## Sec61a2 SEC61 translocon subunit alpha 2, Rattus norvegicus [A0A8I6AA70]

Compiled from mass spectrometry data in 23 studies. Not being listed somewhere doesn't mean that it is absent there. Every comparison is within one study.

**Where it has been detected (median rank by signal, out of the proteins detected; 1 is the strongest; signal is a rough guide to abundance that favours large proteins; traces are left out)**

* bone marrow mesenchymal stromal cells; no. 580 of 7300 (1 study)
* R28 cells; no. 1000 of 4200 (1 study)
* cultured neuronal cells; no. 2500 of 6300 (1 study)
* kidney; no. 2500 of 6200 (2 studies, 1800 to 3300)
* heart; no. 2500 of 5500 (4 studies, 1400 to 3100)
* trigeminal ganglion; no. 2400 of 4800 (1 study)
* medial prefrontal cortex; no. 2300 of 4500 (1 study)
* heart left ventricle; no. 2300 of 3900 (1 study)
* medial amygdala; no. 2600 of 4500 (1 study)
* hippocampus; no. 3500 of 8000 (3 studies, 2000 to 4400)
* atrial cardiomyocytes; no. 2600 of 4400 (1 study)
* primitive heart tube; no. 3700 of 7100 (1 study)
* heart primordium; no. 3700 of 7200 (1 study)
* frontal cortex; no. 3100 of 4800 (1 study)
* left atrium; no. 3700 of 5600 (1 study)
* left ventricle; no. 3600 of 5400 (1 study)
* testis; no. 3800 of 5600 (1 study)
* neurointermediate lobe of pituitary; no. 4500 of 7000 (1 study)
* INS-1E cells; no. 5600 of 10000 (1 study)

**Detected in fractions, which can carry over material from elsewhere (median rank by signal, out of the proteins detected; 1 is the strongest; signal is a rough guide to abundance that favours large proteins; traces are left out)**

* L6 myoblasts, membranes; no. 830 of 6200 (1 study)

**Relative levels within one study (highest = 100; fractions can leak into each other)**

* angiotumoroids 100, microvascular fragment spheroids 60, tumor cell spheroids 44
* fractions of INS-1E cells: membranes 100, nucleus 59, whole 45

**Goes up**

* angiotumoroid (tumor cells plus microvascular fragments) vs tumor cell spheroid [angiotumoroids of primary rat breast tumor cells co-cultured with adipose-derived microvascular fragments in low-attachment culture vs spheroids of primary rat breast tumor cells grown in low-attachment culture]: 2.3× (n=4)
* angiotumoroid (tumor cells plus microvascular fragments) vs microvascular fragment spheroid [angiotumoroids of primary rat breast tumor cells co-cultured with adipose-derived microvascular fragments in low-attachment culture vs spheroids of rat adipose-derived microvascular fragments grown in low-attachment culture]: 1.7× (n=4)

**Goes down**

* 7-day myotubes vs undifferentiated myoblasts [membrane-enriched fraction of rat L6 myoblast cell line differentiated into myotubes]: 1.4× (n=3)

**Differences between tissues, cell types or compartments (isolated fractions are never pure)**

* membrane fraction vs total lysate [Rattus norvegicus INS-1E cells]: 1.8× higher (n=3)